Mfsd3 (Major facilitator superfamily domain-containing protein 3) in Mus musculus [Q5U419]

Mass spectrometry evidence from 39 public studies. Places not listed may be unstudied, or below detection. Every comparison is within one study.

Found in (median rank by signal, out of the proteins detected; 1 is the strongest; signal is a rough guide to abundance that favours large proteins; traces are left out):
gastrocnemius muscle; no. 1800 of 4300 (2 studies, 1600 to 2100)
cardiomyocytes; no. 2300 of 5500 (1 study)
skeletal muscle; no. 2600 of 4600 (3 studies, 1700 to 3600)
visceral adipose tissue; no. 3700 of 8700 (1 study)
subcutaneous adipose tissue; no. 3700 of 8700 (1 study)
soleus muscle; no. 3000 of 5000 (3 studies, 2300 to 3000)
primary neurons; no. 4200 of 9200 (1 study)
peritoneal macrophages; no. 3600 of 6800 (1 study)
heart; no. 3600 of 6000 (1 study)
liver; no. 3900 of 7000 (12 studies, middle half 3600 to 4400)
gonadal adipose tissue; no. 4000 of 6400 (1 study)
brown adipose tissue; no. 4200 of 7000 (2 studies, 4000 to 4400)
adipose tissue; no. 4000 of 6500 (1 study)
gonadal white adipocytes; no. 4400 of 7600 (1 study)
subcutaneous white adipose tissue; no. 4200 of 6100 (1 study)
pancreas; no. 4700 of 7400 (2 studies, 4600 to 4800)
B16-F10 cells; no. 4700 of 7400 (1 study)
lung fibroblasts; no. 4800 of 7100 (1 study)
embryonic fibroblasts; no. 5800 of 9000 (1 study)
pancreatic islets; no. 5800 of 8500 (2 studies, 5600 to 5900)
testis; no. 6000 of 8600 (1 study)

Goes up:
cytoplasmic fraction of livers from 3-month-old C57BL/6 mice; hepatocyte-specific Atg7 knockout vs control: 1.6×
quiescent primary lung fibroblasts from mice, grown to confluence in culture; 450 mOsm/l medium vs 350 mOsm/l control, both at 37 °C: 1.4× (n=2)

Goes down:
splenic follicular B cells from mice, sorted and activated in culture with anti-IgM and IL-4 for 24 h; Myc knockout vs control: 2.2× (n=3)
CD8+ T cells from wild-type mice; CD3/CD28 stimulation for 48 h vs not stimulated, Foxk1 knockout: quantified only in KO unstimulated (n=4)
liver of male C57BL/6 mice; CCl4 vs olive oil control: 1.5× (n=3)
livers of adult female mice after 24 h fasting; hepatocyte Tsc1 knockout with RagA GTP vs wild type: 1.5× (n=4)
liver of mice; advanced NASH (fibrotic) vs normal: 2.5× (n=8)
liver of mice; high-fat diet vs normal chow diet: 1.7× (n=8)

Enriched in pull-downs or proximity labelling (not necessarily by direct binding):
biotinylated proteins captured from hippocampal CA1 pyramidal neurons of mice; PSD95 intrabody-TurboID vs control TurboID, wild-type mice, 6 months: quantified only in WT 6m PSD95 (n=4)
biotinylated proteins captured from hippocampal CA1 pyramidal neurons of mice; PSD95 intrabody-TurboID vs control TurboID: 3.2× (n=4)